SCO0208 (Pyruvate, phosphate dikinase), Streptomyces coelicolor

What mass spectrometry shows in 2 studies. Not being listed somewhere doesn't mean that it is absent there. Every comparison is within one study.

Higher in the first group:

- 41 h vs 29 h after inoculation (after vs before phosphate depletion) [mycelium of Streptomyces coelicolor M145 from batch fermentations]: 2.1x (n=3)
- 65 h vs 33 h after inoculation (after vs before phosphate depletion) [mycelium of Streptomyces coelicolor M1152 from batch fermentations]: 3.6x (n=3)
- strain 8H1B vs wild type [Streptomyces coelicolor colonies grown on SFM agar]: 2.5x (n=3)
- strain 9H1B vs wild type [Streptomyces coelicolor colonies grown on SFM agar]: 3.1x (n=3)

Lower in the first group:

- strain 2H1A vs wild type [Streptomyces coelicolor colonies grown on SFM agar]: 2.2x (n=3)